Callithrix jacchus TMPO – Thymopoietin isoform beta

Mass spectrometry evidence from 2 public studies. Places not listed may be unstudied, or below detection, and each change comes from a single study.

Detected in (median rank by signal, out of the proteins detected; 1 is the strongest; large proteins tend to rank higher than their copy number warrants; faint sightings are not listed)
  testicular peritubular cells  rank 770 of 2200 (1 study)
  testis  rank 1400 of 2500 (1 study)

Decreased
  immortalized marmoset testicular peritubular cells (iMKTPC) in culture | bleomycin (25 µg/ml, 24 h, analysed after 10 days) vs DMSO vehicle | 1.6x (n=4)